# Proteins of the membrane and matrix fraction of Tetrahymena thermophila cilia (1 to 466 of 2330)

Cilia were detached from Tetrahymena thermophila by pH shock and split into their microtubule-based core, the axoneme, and the surrounding membrane and soluble matrix. This page covers the membrane and matrix portion, where surface antigens, channels, pumps and intraflagellar transport trains are expected.

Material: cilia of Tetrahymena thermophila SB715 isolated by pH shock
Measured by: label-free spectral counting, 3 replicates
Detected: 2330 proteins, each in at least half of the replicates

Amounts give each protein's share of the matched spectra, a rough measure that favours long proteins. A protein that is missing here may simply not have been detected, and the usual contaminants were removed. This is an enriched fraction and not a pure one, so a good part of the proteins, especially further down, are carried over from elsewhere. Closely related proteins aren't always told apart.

SerH: 32000 ppm
TUBB: 29000 ppm
TUBA: 23000 ppm
DYH2: 8900 ppm
DYH4: 8700 ppm
DYH3: 8300 ppm
DYH5: 7200 ppm
DYH30: 6100 ppm
HECT domain ubiquitin transferase (TTHERM_00821790): 5300 ppm
DYH11: 5200 ppm
EPA1: 5200 ppm
FTT18: 4800 ppm
DYH19: 4800 ppm
EPB1: 4500 ppm
MRNC57: 4300 ppm
DYH24: 4300 ppm
IFT172: 3800 ppm
EMAP5/6-1: 3600 ppm
EPC1: 3500 ppm
DYH22: 3500 ppm
EEF2: 3400 ppm
IFT139: 3400 ppm
VMA1: 3300 ppm
PRKG1: 3200 ppm
PGM1: 3200 ppm
TrkA: 3100 ppm
SerH6: 3100 ppm
TPA2: 3000 ppm
IFT121: 2900 ppm
DYH25: 2900 ppm
IFT144: 2900 ppm
EMAP5/6-2: 2800 ppm
PRKAR1A: 2800 ppm
KdB1: 2700 ppm
IFT81: 2700 ppm
HSP70: 2700 ppm
Uncharacterized protein (TTHERM_00370820): 2700 ppm
ACO1-2: 2600 ppm
IFT140: 2600 ppm
SPATA5: 2600 ppm
Calcium-translocating P-type ATPase, PMCA-type protein (TTHERM_00522430): 2600 ppm
FAD/FMN-binding family oxidoreductase (TTHERM_00160810): 2500 ppm
WD domain, G-beta repeat protein (TTHERM_00285250): 2500 ppm
SPAG17: 2500 ppm
BBC118: 2400 ppm
IPT/TIG domain protein (TTHERM_00138600): 2400 ppm
DYH16: 2300 ppm
DYH35: 2300 ppm
IFT74: 2200 ppm
MRNC39: 2200 ppm
V-type proton ATPase subunit a (TTHERM_00372530): 2100 ppm
Dual-specificity kinase domain protein (TTHERM_00189460): 2100 ppm
ABC transporter B family protein (TTHERM_01151450): 2100 ppm
Uncharacterized protein (TTHERM_00125530): 2100 ppm
ACT1: 2100 ppm
EFhand-2: 2000 ppm
Tetratricopeptide repeat protein (TTHERM_00031760): 2000 ppm
Calcium-translocating P-type ATPase, PMCA-type protein (TTHERM_00780510): 1900 ppm
TTC18: 1900 ppm
Na,H/K antiporter P-type ATPase alpha subunit family protein (TTHERM_00420900): 1900 ppm
UBA15: 1800 ppm
jacalin-1: 1800 ppm
KIF6: 1800 ppm
CAPN-1: 1800 ppm
Uncharacterized protein (TTHERM_00716090): 1700 ppm
CAND1/2: 1700 ppm
AK1-1: 1700 ppm
Alpha-1,4 glucan phosphorylase (EC 2.4.1.1)" carbohydrate metabolic process (TTHERM_00534080): 1700 ppm
RPL4: 1700 ppm
CCCP1: 1700 ppm
HSP90AA1: 1700 ppm
IFT80: 1700 ppm
CFAP52: 1700 ppm
TRS1: 1700 ppm
IFT88: 1700 ppm
AK1-2: 1700 ppm
VMA2: 1700 ppm
TRAF3IP1: 1700 ppm
EF1A: 1600 ppm
Kinase domain protein (TTHERM_000584709): 1600 ppm
Rab GDP dissociation inhibitor protein transport (TTHERM_00189080): 1600 ppm
Probable UDP-N-acetylglucosamine--peptide N-acetylglucosaminyltransferase SPINDLY gibberellic acid mediated signaling pathway (TTHERM_00441970): 1600 ppm
Uncharacterized protein (TTHERM_00185930): 1600 ppm
IFT122: 1600 ppm
FBPA: 1600 ppm
MYCBPAP-PGK: 1500 ppm
Trichohyalin-plectin-homology domain-containing protein (TTHERM_00884620): 1500 ppm
CFAP36-1: 1500 ppm
NPHP3: 1500 ppm
DIC2: 1500 ppm
Adenosylhomocysteinase (EC 3.3.1.1) one-carbon metabolic process (TTHERM_00353280): 1500 ppm
IFT70: 1500 ppm
BBS7: 1500 ppm
EIF4A: 1500 ppm
AMP-binding enzyme family protein (TTHERM_00187270): 1500 ppm
GNPDA1/2: 1500 ppm
IFT52: 1400 ppm
IDP2�: 1400 ppm
Calmodulin-domain kinase (TTHERM_00218310): 1400 ppm
SARS: 1400 ppm
ABC transporter family protein (TTHERM_00532790): 1400 ppm
DYH7: 1400 ppm
H(+)-exporting diphosphatase (EC 7.1.3.1) (TTHERM_00218790): 1400 ppm
Uncharacterized protein (TTHERM_00687260): 1400 ppm
Zinc finger, C2H2 type family protein (TTHERM_00295220): 1400 ppm
ILS1: 1300 ppm
EARS: 1300 ppm
Importin protein protein import into nucleus (TTHERM_00550700): 1300 ppm
Polyubiquitin (TTHERM_00346540): 1300 ppm
Camsap CH domain protein (TTHERM_00919620): 1300 ppm
HSPA4: 1300 ppm
BBC73: 1300 ppm
UBXN2A/B: 1300 ppm
Uncharacterized protein (TTHERM_00564540): 1300 ppm
DPY30-1: 1300 ppm
SCP-like extracellular protein (TTHERM_00048970): 1300 ppm
UBA1: 1300 ppm
MRK1: 1300 ppm
TFA: 1300 ppm
Adenylate/guanylate cyclase domain protein cyclic nucleotide biosynthetic process (TTHERM_00347980): 1300 ppm
BBS2: 1300 ppm
Plasma-membrane choline transporter (TTHERM_00463800): 1300 ppm
PYK1: 1300 ppm
EF hand protein (TTHERM_00637390): 1300 ppm
TPA1: 1300 ppm
TMpeptidaseA1: 1300 ppm
Calcium-dependent kinase (TTHERM_00502130): 1200 ppm
RRS1: 1200 ppm
EFhand-9: 1200 ppm
ME1/2/3: 1200 ppm
START domain protein (TTHERM_00218270): 1200 ppm
Serine/Threonine kinase domain protein (TTHERM_00193200): 1200 ppm
WD domain, G-beta repeat protein (TTHERM_01351030): 1200 ppm
DNALI1-2: 1200 ppm
cGMP-dependent protein kinase (EC 2.7.11.12) (TTHERM_00442770): 1200 ppm
SPATA4: 1200 ppm
Transmembrane protein, putative" immune response (TTHERM_00001220): 1200 ppm
ETHE1: 1200 ppm
Kinase domain protein (TTHERM_01298560): 1200 ppm
DIC3: 1200 ppm
VMA6: 1200 ppm
FLP7: 1200 ppm
RPS5: 1200 ppm
KARS: 1200 ppm
Uncharacterized protein (TTHERM_00290700): 1200 ppm
Cullin family protein ubiquitin-dependent protein catabolic process (TTHERM_00856520): 1200 ppm
MRNO36: 1200 ppm
Serine/threonine-protein phosphatase 2A 65 kDa regulatory subunit A alpha (TTHERM_00616340): 1100 ppm
Ferric reductase-like transmembrane component family protein (TTHERM_00515210): 1100 ppm
HYDIN: 1100 ppm
AK1-3: 1100 ppm
V-type proton ATPase subunit a (TTHERM_00463420): 1100 ppm
LRS1: 1100 ppm
Calmodulin-domain kinase (TTHERM_01015890): 1100 ppm
RACK1: 1100 ppm
Calcium-transporting ATPase (EC 7.2.2.10) (TTHERM_00688500): 1100 ppm
ATP2: 1100 ppm
Alpha-1,4 glucan phosphorylase (EC 2.4.1.1)" carbohydrate metabolic process (TTHERM_00074320): 1100 ppm
Eukaryotic aspartyl protease (TTHERM_00462870): 1100 ppm
MmgE/PrpD family protein (TTHERM_00864870): 1100 ppm
BBC23: 1100 ppm
Hect domain RCC1-like protein (TTHERM_00647400): 1100 ppm
Uncharacterized protein (TTHERM_00572140): 1100 ppm
CFAP44-2: 1100 ppm
Alix V-shaped domain binding to HIV protein (TTHERM_00131180): 1100 ppm
CCDC81-1: 1100 ppm
EFHC1/2-2: 1100 ppm
ABC transporter family protein (TTHERM_00476990): 1100 ppm
Transport system kinase (TTHERM_00205170): 1100 ppm
PDI1: 1100 ppm
NARS: 1100 ppm
Uncharacterized protein (TTHERM_00070880): 1000 ppm
CAM1: 1000 ppm
NPEPL1/LAP3: 1000 ppm
EFhand-10: 1000 ppm
Serine/threonine-protein phosphatase (EC 3.1.3.16) (TTHERM_00238830): 1000 ppm
RAB7: 1000 ppm
Uncharacterized protein (TTHERM_00387010): 1000 ppm
FBP1: 1000 ppm
AMP-binding enzyme family protein (TTHERM_00382380): 1000 ppm
Uncharacterized protein (TTHERM_00043920): 1000 ppm
Endo-1,4-beta-xylanase, putative" xylan catabolic process (TTHERM_00522280): 1000 ppm
BBS9: 1000 ppm
PACRG-2: 1000 ppm
DARS: 1000 ppm
IFT57: 1000 ppm
Cystathionine beta-synthase (EC 4.2.1.22) cysteine biosynthetic process from serine (TTHERM_00558300): 1000 ppm
ATPase, P-type (Transporting), HAD superfamily, protein (TTHERM_00265100): 1000 ppm
Transmembrane protein, putative (TTHERM_00421060): 1000 ppm
PGI1: 1000 ppm
WD domain, G-beta repeat protein (TTHERM_00371140): 1000 ppm
Kinase domain protein, putative (TTHERM_00378660): 1000 ppm
CLUAP1: 1000 ppm
Triosephosphate isomerase (EC 5.3.1.1) gluconeogenesis (TTHERM_00185230): 1000 ppm
Uncharacterized protein (TTHERM_00196040): 1000 ppm
Leucine Rich Repeat family protein (TTHERM_00191430): 1000 ppm
Cyclic nucleotide-binding domain protein (TTHERM_00473030): 1000 ppm
Na,H/K antiporter P-type ATPase alpha subunit family protein (TTHERM_00365450): 1000 ppm
WD domain, G-beta repeat protein (TTHERM_01006590): 1000 ppm
V-type proton ATPase subunit H (TTHERM_00161250): 1000 ppm
MSP (Major sperm protein) domain protein (TTHERM_01092380): 1000 ppm
Protein phosphatase 2c (TTHERM_00059340): 990 ppm
Obg-like ATPase 1 (TTHERM_00300410): 990 ppm
DYN2: 990 ppm
TPA9: 980 ppm
FLP6: 980 ppm
Calmodulin-domain kinase (TTHERM_00160930): 980 ppm
GRS1: 970 ppm
Phosphodiesterase (EC 3.1.4.-) signal transduction (TTHERM_00293350): 970 ppm
PX-SNX8-Mvp1p-like protein (TTHERM_00502220): 970 ppm
VMA5: 960 ppm
Peptidase M1 family aminopeptidase (TTHERM_00579060): 960 ppm
Uncharacterized protein (TTHERM_00158420): 960 ppm
M20/M25/M40 family peptidase (TTHERM_00378690): 960 ppm
Transmembrane protein, putative (TTHERM_00502720): 950 ppm
PPI15: 950 ppm
Calpain family cysteine protease (TTHERM_000979869): 950 ppm
Adenylate/guanylate cyclase domain protein cyclic nucleotide biosynthetic process (TTHERM_00487130): 950 ppm
CFAP45: 940 ppm
Calmodulin-domain kinase (TTHERM_01344710): 940 ppm
RPP0: 930 ppm
Serine/Threonine kinase domain protein (TTHERM_00969600): 930 ppm
Kelch motif protein (TTHERM_00691790): 920 ppm
Calpain family cysteine protease (TTHERM_00898290): 920 ppm
Sec1 family protein vesicle-mediated transport (TTHERM_00283790): 910 ppm
EPK1: 910 ppm
Transmembrane protein (TTHERM_00029960): 910 ppm
UDP-sugar pyrophosphorylase (TTHERM_00929520): 910 ppm
SLP1: 910 ppm
GST13: 910 ppm
CCP1: 910 ppm
Fatty-acid amide hydrolase (TTHERM_00361399): 910 ppm
EMLfamily-1: 910 ppm
AARS: 900 ppm
TTC12/28/31: 900 ppm
RPS3A: 900 ppm
RPL8: 900 ppm
Cation channel family transporter (TTHERM_000785910): 890 ppm
CHC1: 890 ppm
Uncharacterized protein (TTHERM_00316910): 890 ppm
Insulysin, insulin-degrading enzyme (TTHERM_00302040): 890 ppm
Calpain family cysteine protease (TTHERM_00522700): 880 ppm
ATP1: 880 ppm
ARF1: 880 ppm
IFT46: 880 ppm
PACRG-1: 880 ppm
RPS3: 880 ppm
Uncharacterized protein (TTHERM_00476720): 880 ppm
Uncharacterized protein (TTHERM_00790800): 870 ppm
Cation channel family protein cyclic nucleotide biosynthetic process (TTHERM_00279920): 870 ppm
FAM166-1: 870 ppm
Kinase domain protein (TTHERM_000442899): 870 ppm
PRKACA-1: 870 ppm
WD domain, G-beta repeat protein (TTHERM_001006569): 870 ppm
Glucokinase glycolytic process (TTHERM_00388400): 860 ppm
ABC-2 family transporter protein (TTHERM_00713380): 850 ppm
BBC57: 850 ppm
Acetyl-CoA acyltransferase (TTHERM_00926980): 850 ppm
Tetratricopeptide repeat protein (TTHERM_01106200): 850 ppm
Xaa-pro aminopeptidase, putative (TTHERM_00624780): 850 ppm
RANGAD1: 840 ppm
Transmembrane protein, putative (TTHERM_000537069): 840 ppm
PGM3: 840 ppm
Transmembrane protein, putative (TTHERM_00355080): 830 ppm
TCB1: 820 ppm
C2 domain protein (TTHERM_000471019): 820 ppm
GST19: 820 ppm
ADP-ribosylation factor(Arf)/Arf-like (ARL) small GTPase family protein positive regulation of microtubule polymerization (TTHERM_01345760): 820 ppm
CCDC96: 820 ppm
EF-hand protein (TTHERM_00623030): 810 ppm
Amine-terminal domain guanylate-binding protein (TTHERM_01055670): 810 ppm
RPL3: 810 ppm
SIT4 phosphatase-associated protein regulation of phosphoprotein phosphatase activity (TTHERM_00627000): 810 ppm
Uncharacterized protein (TTHERM_00657230): 810 ppm
TTN1: 810 ppm
cGMP-dependent protein kinase (EC 2.7.11.12) (TTHERM_00105520): 810 ppm
MFS transporter (TTHERM_00540260): 810 ppm
MRNN14: 810 ppm
Glutathione S-transferase, amine-terminal domain protein" glutathione metabolic process (TTHERM_00569310): 810 ppm
TDH1: 810 ppm
ENKUR: 810 ppm
RPS4: 810 ppm
DNAL1: 800 ppm
TPD3�: 800 ppm
RSPH4A/6A-2: 800 ppm
Uncharacterized protein (TTHERM_00637030): 790 ppm
VMA8: 790 ppm
Aldo/keto reductase family oxidoreductase potassium ion transport (TTHERM_01002600): 790 ppm
Aldo/keto reductase family oxidoreductase potassium ion transport (TTHERM_00962060): 790 ppm
cGMP-dependent protein kinase (EC 2.7.11.12) (TTHERM_00046530): 780 ppm
Tetratricopeptide repeat protein (TTHERM_00047680): 780 ppm
DYH15: 780 ppm
AAA domain protein (TTHERM_00059330): 770 ppm
IGR3: 770 ppm
Kinase domain protein (TTHERM_01050700): 770 ppm
TCB2: 770 ppm
Peptidase M1 family aminopeptidase (TTHERM_00475080): 770 ppm
EEF1family: 760 ppm
TPHdomain: 760 ppm
NACHT domain protein (TTHERM_00392680): 760 ppm
BBC52: 760 ppm
3-hydroxyacyl-CoA dehydrogenase fatty acid metabolic process (TTHERM_00666640): 760 ppm
Dual-specificity kinase domain protein (TTHERM_00758840): 760 ppm
Uncharacterized protein (TTHERM_00683230): 760 ppm
Uncharacterized protein (TTHERM_00295310): 760 ppm
Amylo-alpha-1,6-glucosidase" glycogen catabolic process (TTHERM_000128319): 750 ppm
MRS1: 750 ppm
Transmembrane protein (TTHERM_00554590): 750 ppm
Plasma-membrane choline transporter (TTHERM_00069180): 750 ppm
WD40 domain protein (TTHERM_00554350): 750 ppm
PRS1: 750 ppm
Uncharacterized protein (TTHERM_00971800): 750 ppm
PRF1: 750 ppm
WD domain, G-beta repeat protein (TTHERM_00522930): 750 ppm
CCT3: 750 ppm
Peptidase family M49 protein (TTHERM_00011440): 750 ppm
Small guanosine triphosphatase family Ras family protein (TTHERM_00149110): 750 ppm
Transmembrane protein, putative (TTHERM_00994400): 750 ppm
Organic solute transporter 1 (TTHERM_00195970): 750 ppm
RPS2: 750 ppm
WDR34: 750 ppm
STOP: 740 ppm
Leucine zipper transcription factor-like protein 1 (TTHERM_000459289): 740 ppm
CDC27: 740 ppm
Zinc-binding dehydrogenase family oxidoreductase (TTHERM_00145090): 740 ppm
NDPK7: 740 ppm
GLC3: 740 ppm
FTT49: 740 ppm
GST34: 740 ppm
Phospholipid scramblase (TTHERM_00077270): 740 ppm
Transmembrane protein, putative (TTHERM_00086740): 740 ppm
Vacuolar ATP synthase subunit E (TTHERM_00106800): 740 ppm
Dpy-30 motif protein (TTHERM_00474460): 740 ppm
Uncharacterized protein (TTHERM_00311970): 730 ppm
FIM1: 730 ppm
Na,H/K antiporter P-type ATPase alpha subunit family protein (TTHERM_00049030): 730 ppm
MPK3: 720 ppm
Dienelactone hydrolase family protein (TTHERM_00594110): 720 ppm
p28C: 720 ppm
Uncharacterized protein (TTHERM_00058600): 720 ppm
BBS1: 710 ppm
CCT2: 710 ppm
WDR62/MAPKBP1: 700 ppm
Nucleoside diphosphate kinase (EC 2.7.4.6) CTP biosynthetic process (TTHERM_000160999): 700 ppm
ENO1: 700 ppm
Calmodulin-domain kinase (TTHERM_00589960): 700 ppm
Non-specific serine/threonine protein kinase (EC 2.7.11.1) (TTHERM_00632930): 700 ppm
MRNC35: 700 ppm
RAB1A: 700 ppm
Protein phosphatase 2C containing protein (TTHERM_00382310): 700 ppm
Metallopeptidase family M24 containing protein (TTHERM_01004930): 700 ppm
TPA6: 700 ppm
RPL10A: 700 ppm
SMP-30/gluconolaconase/LRE-like region protein (TTHERM_00408720): 700 ppm
Amine-terminal domain guanylate-binding protein (TTHERM_00804730): 690 ppm
AK2-1: 690 ppm
VMA10: 690 ppm
Uncharacterized protein (TTHERM_00835100): 690 ppm
VPS41: 690 ppm
STOP protein (TTHERM_01044770): 690 ppm
NAP1L1: 690 ppm
Glutamine synthetase (EC 6.3.1.2) glutamine biosynthetic process (TTHERM_01084110): 690 ppm
RPS15: 680 ppm
Serine/threonine-protein phosphatase 2A 65 kDa regulatory subunit A beta (TTHERM_00355160): 680 ppm
Uncharacterized protein (TTHERM_000522989): 680 ppm
STOP protein (TTHERM_01091310): 680 ppm
Thioredoxin glycerol ether metabolic process (TTHERM_00241740): 680 ppm
MRNC60: 680 ppm
NBP35�: 670 ppm
Arrestin (TTHERM_00563950): 670 ppm
C2 domain protein (TTHERM_00455570): 670 ppm
Transmembrane protein, putative (TTHERM_00853120): 670 ppm
Riboflavin kinase (EC 2.7.1.26) FMN biosynthetic process (TTHERM_00171630): 660 ppm
ULP3: 660 ppm
RPL6: 660 ppm
Inosine-5'-monophosphate dehydrogenase (TTHERM_00486810): 660 ppm
STPG2: 650 ppm
RPS6: 650 ppm
VDAC4: 650 ppm
Aldo/keto reductase family oxidoreductase (TTHERM_00274520): 650 ppm
Methylisocitrate lyase (TTHERM_00375130): 650 ppm
UBC52: 650 ppm
ICK/MOK/MAK: 650 ppm
TGP1: 650 ppm
Calmodulin-domain kinase (TTHERM_01164090): 640 ppm
TCP1: 640 ppm
RPL7-2: 640 ppm
THB1: 640 ppm
Zinc MYND domain protein (TTHERM_000335759): 640 ppm
UTP-glucose-1-phosphate uridylyltransferase (TTHERM_00703670): 640 ppm
Immobilization antigen (TTHERM_01125120): 640 ppm
Phosphodiesterase (EC 3.1.4.-) signal transduction (TTHERM_00387020): 630 ppm
Serine/threonine protein phosphatase 2A (TTHERM_000088159): 630 ppm
PPP2R5family: 630 ppm
MDH1: 630 ppm
RPL13: 630 ppm
Uncharacterized protein (TTHERM_00091750): 630 ppm
TTC8: 630 ppm
Uncharacterized protein (TTHERM_00939100): 620 ppm
MPK6: 620 ppm
PLD-like domain protein (TTHERM_000999150): 620 ppm
Defective in cullin neddylation protein (TTHERM_00659130): 620 ppm
PRKACA-2: 620 ppm
Uncharacterized protein (TTHERM_00494849): 620 ppm
Calcium/calmodulin-dependent kinase (TTHERM_00377310): 620 ppm
Uncharacterized protein (TTHERM_00998940): 620 ppm
Eukaryotic translation initiation factor 5A positive regulation of translational elongation (TTHERM_00227770): 620 ppm
Uncharacterized protein (TTHERM_00713200): 620 ppm
CCT8: 620 ppm
IFT22: 610 ppm
DLD: 610 ppm
MRNO19: 610 ppm
RPL12: 610 ppm
Clavaminate synthase-like protein, putative (TTHERM_00188670): 610 ppm
Uncharacterized protein (TTHERM_01345770): 610 ppm
Transmembrane protein, putative (TTHERM_00599780): 610 ppm
PX-SNX8-Mvp1p-like protein (TTHERM_00219300): 610 ppm
GST18: 610 ppm
RRM59: 610 ppm
RPL9: 600 ppm
SPI1: 600 ppm
Uncharacterized protein (TTHERM_00683100): 600 ppm
Cation channel family protein (TTHERM_000686039): 600 ppm
Zinc-binding dehydrogenase family oxidoreductase (TTHERM_00028530): 600 ppm
Transmembrane protein, putative (TTHERM_00037080): 600 ppm
RPL5: 600 ppm
PX-SNARE domain protein (TTHERM_00426360): 600 ppm
Sperm-tail PG-rich repeat protein (TTHERM_00083450): 600 ppm
WD40 repeat protein (TTHERM_00899550): 600 ppm
VMA4: 600 ppm
3-beta hydroxysteroid dehydrogenase/isomerase family protein steroid biosynthetic process (TTHERM_00666390): 600 ppm
WD repeat protein (TTHERM_00836640): 600 ppm
Serine/Threonine kinase domain protein (TTHERM_00825190): 600 ppm
Kelch motif protein (TTHERM_00532180): 590 ppm
RAB6A: 590 ppm
Serine/Threonine kinase domain protein (TTHERM_00220990): 590 ppm
MFE1: 590 ppm
QARS: 590 ppm
Chaperone protein DnaK protein folding (TTHERM_01014750): 590 ppm
Profilin (TTHERM_01093500): 590 ppm
USPfamily-19: 580 ppm
Tetratricopeptide repeat protein (TTHERM_00221090): 580 ppm
Uncharacterized protein (TTHERM_00585100): 580 ppm
Vacuolar ATP synthase subunit E (TTHERM_00628600): 580 ppm
COPS3: 580 ppm
VPS42: 580 ppm
RPS17: 580 ppm
Uncharacterized protein (TTHERM_00697090): 570 ppm
Uncharacterized protein (TTHERM_00139700): 570 ppm
AAC1: 570 ppm
Actin (TTHERM_00566780): 570 ppm
Oxidoreductase, short chain dehydrogenase/reductase family protein (TTHERM_01085680): 570 ppm
Cyclic nucleotide-binding domain protein (TTHERM_000142399): 570 ppm
GAF domain protein, putative (TTHERM_00558500): 570 ppm
C2 domain protein (TTHERM_00243990): 560 ppm
DNALI1-1: 560 ppm
Kinase domain protein (TTHERM_00558360): 560 ppm
Purine nucleoside phosphorylase (EC 2.4.2.1) (Inosine-guanosine phosphorylase) nucleoside metabolic process (TTHERM_00794530): 560 ppm
RPS0: 560 ppm
RAD23: 560 ppm
CFAP53: 560 ppm
Domain found in IF2B/IF5 protein (TTHERM_00149290): 560 ppm
IQ calmodulin-binding motif protein (TTHERM_00045060): 560 ppm
ABC transporter family protein (TTHERM_000693287): 560 ppm
FSF1: 560 ppm
Uncharacterized protein (TTHERM_00852750): 550 ppm

The SerH immobilization antigen, the main surface coat protein of this strain, ranks first. Many intraflagellar transport subunits (IFT172, IFT144, IFT140, IFT139, IFT121, IFT81, IFT74), a calcium pump and a V-type ATPase subunit also rank highly. Tubulins and many axonemal dynein heavy chains are abundant as well, and cortical epiplasmins are present, so the fraction is not cleanly separated from axoneme or cell cortex.